# Pseudomonas aeruginosa nfxB HTH-type transcriptional regulator NfxB

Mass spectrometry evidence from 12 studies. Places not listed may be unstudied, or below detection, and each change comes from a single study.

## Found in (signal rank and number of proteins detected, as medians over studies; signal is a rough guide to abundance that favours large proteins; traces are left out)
- cultured cells (Pseudomonas aeruginosa with Pseudomonas phage WCHPA-P1) — rank 1200 of 3400 (1 study)
- cultured cells — rank 1800 of 3100 (10 studies, middle half 1500 to 1900)
- cultured cells (Pseudomonas aeruginosa with Pseudomonas phage phiKZ) — rank 1900 of 3000 (2 studies, 1700 to 2200)

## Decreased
- Pseudomonas aeruginosa clinical isolate LESB58 grown in cation-adjusted Mueller-Hinton broth | carbenicillin (4 h) vs untreated 4 h control | 2.1-fold (n=4)